## Tpgs1, Tubulin polyglutamylase complex subunit 1 in Mus musculus

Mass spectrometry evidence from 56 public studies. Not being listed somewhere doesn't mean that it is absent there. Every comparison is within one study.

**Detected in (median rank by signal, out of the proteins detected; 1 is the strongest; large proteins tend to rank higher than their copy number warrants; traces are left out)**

- NCU10K cells — #940 of 3600 (1 study)
- round spermatids — #2300 of 6100 (2 studies, 2100 to 2500)
- retina — #3300 of 6800 (2 studies, 2800 to 3700)
- primary neurons — #3900 of 9200 (1 study)
- cancer-associated fibroblasts — #3000 of 5500 (1 study)
- Neuro-2a cells — #3600 of 7200 (2 studies, 3300 to 4000)
- hippocampal neurons — #4000 of 8000 (1 study)
- skin fibroblasts — #3400 of 5400 (1 study)
- C2C12 myotubes — #3500 of 5300 (2 studies, 2300 to 4700)
- cortical neurons — #4200 of 6500 (4 studies, 3000 to 5500)
- neural progenitor cells — #4100 of 6300 (1 study)
- cerebellum — #4200 of 6300 (2 studies, 3500 to 4800)
- brain — #4600 of 7600 (7 studies, 3300 to 5900)
- cerebral cortex — #4600 of 7200 (3 studies, 3300 to 6000)
- pluripotent stem cells — #4700 of 7000 (1 study)
- somites — #5000 of 7500 (1 study)
- spinal cord stem cell cultures — #5100 of 7700 (1 study)
- testis — #5700 of 9500 (2 studies, 4900 to 6400)
- dorsal root ganglion — #5600 of 8800 (2 studies, 5400 to 5900)
- B16-F10 cells — #5200 of 7400 (1 study)
- hippocampus — #5300 of 7700 (3 studies, 3500 to 5400)
- MIN6 cells — #5500 of 8300 (1 study)
- embryonic fibroblasts — #5800 of 8600 (2 studies, 5400 to 6200)
- thalamus — #5900 of 8800 (1 study)
- glomeruli — #6600 of 9700 (1 study)
- liver — #7400 of 11000 (1 study)

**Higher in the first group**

- cytoplasmic fraction of bone marrow cells from INR leukemic mice co-cultured with bone marrow endothelial cells | Compound 27 Elovl1 inhibitor (5 days) vs vehicle | 1.6x (n=3)
- brown adipose tissue of adult mice | germline Ucp1 knockout vs wild type | 1.6x (n=8)
- primary CD4+ T cells from mice transduced with a Foxk1 vector vs primary CD4+ T cells from mice transduced with an empty vector | FOXK1 overexpression vs empty vector, both activated with CD3/CD28 for 48 h | 1.9x (n=4)
- immortalized mouse embryonic fibroblasts | Lonp1 siRNA knockdown (48 h) vs non-targeting siRNA | quantified only in LONP1 KD (n=3)
- mouse embryonic stem cells (E14TG2a) differentiated towards epiblast-like cells | 48 h of epiblast-like cell induction vs untreated | 29x (n=4)
- liver of mice | liver-specific Lonp1 knockout vs wild type | quantified only in Lonp1 knockout (n=3)
- sorted male germ cells from mouse testis | early pachytene vs zygotene spermatocytes | 2.8x (n=3)

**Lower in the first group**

- primary B cells from mouse lymph nodes, activated in culture | rapamycin vs no rapamycin, both with anti-IgM + anti-CD40 + IL-4 | 8.3x (n=3)
- C2C12 mouse myotubes | sorafenib vs DMSO | quantified only in DMSO control (n=3)
- mouse Hepa1-6 hepatoma cells | 6-AN/Cys@ZIF-8 (24 h) vs untreated | 1.5x (n=4)
- immortalized adult-derived mouse microglial (IMG) cells | LPS (24 h) vs untreated, in Kdm5b knockout cells | 1.9x (n=3)
- testis of six-week-old male C57 mice | NHWD870 (4 mg/kg, 3 weeks) vs untreated | 1.3x (n=3)

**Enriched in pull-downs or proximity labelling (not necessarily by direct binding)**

- biotinylated proteins captured from hippocampal CA1 pyramidal neurons of mice | Homer1 intrabody-TurboID vs control TurboID | quantified only in Homer1-TurboID (n=4)

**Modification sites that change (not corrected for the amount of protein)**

- S279 phosphorylation (Q99MS8): quiescent primary lung fibroblasts from mice, grown to confluence in culture | 32 °C vs 37 °C, both in 350 mOsm/l medium | 2.4x higher (n=2)